Streptococcus pyogenes SF370 yebC deletion versus wild type in mid-logarithmic phase

Whole-cell proteomes of Streptococcus pyogenes strain SF370 (M1 serotype) lacking yebC were compared with wild-type cells, both grown in THY broth to mid-logarithmic phase. YebC, long annotated as a probable transcriptional regulator, was found in this study to be a conserved RNA-binding protein that contacts 23S rRNA near the peptidyl-transferase centre. Without it, ribosomes pause more at proline-rich motifs, so proteins containing such motifs may be made less efficiently.

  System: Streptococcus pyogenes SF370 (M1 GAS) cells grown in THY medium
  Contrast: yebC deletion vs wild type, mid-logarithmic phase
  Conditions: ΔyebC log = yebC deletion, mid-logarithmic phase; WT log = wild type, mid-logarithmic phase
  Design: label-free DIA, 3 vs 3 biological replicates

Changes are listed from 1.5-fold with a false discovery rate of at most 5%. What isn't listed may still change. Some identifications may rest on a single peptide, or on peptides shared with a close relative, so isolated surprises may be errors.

Of 1319 proteins tested, 9 were higher and 10 lower in “ΔyebC log” than in “WT log”.

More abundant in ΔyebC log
ska (Streptokinase A): 13x; SPy_1110 (Malic enzyme ((S)-malate:NAD+ oxidoreductase (Decarboxylating))): 3.2x; metB: 3.1x; SPy_0843 (Gram-positive cocci surface proteins LPxTG domain-containing protein): 2.6x; pepDA (Probable dipeptidase A): 2x; SPy_0844 (Pyridoxamine 5'-phosphate oxidase N-terminal domain-containing protein): 1.9x; obg (GTPase Obg): 1.5x; SPy_1884 (Eukaryotic hypersensitive-induced response-like protein): 1.5x; SPy_1115 (SGNH hydrolase-type esterase domain-containing protein): 1.5x.

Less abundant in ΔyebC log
SPy_0316 (Probable transcriptional regulatory protein SPy_0316/M5005_Spy0269): 910x; pmi: 1.9x; prsA2 (Foldase protein PrsA 2): 1.9x; xseA (Exodeoxyribonuclease 7 large subunit): 1.8x; bsaA: 1.7x; ftsH: 1.7x; smc: 1.6x; guaA (GMP synthase [glutamine-hydrolyzing]): 1.6x; clpE: 1.6x; thiI (Probable tRNA sulfurtransferase): 1.6x.

YebC, annotated as probable transcriptional regulatory protein SPy_0316, falls to near background, as expected for the deletion. Streptokinase A, a secreted plasminogen activator, shows the largest rise. Most other changes are within about threefold, which fits a mutation that only slightly alters the proteome.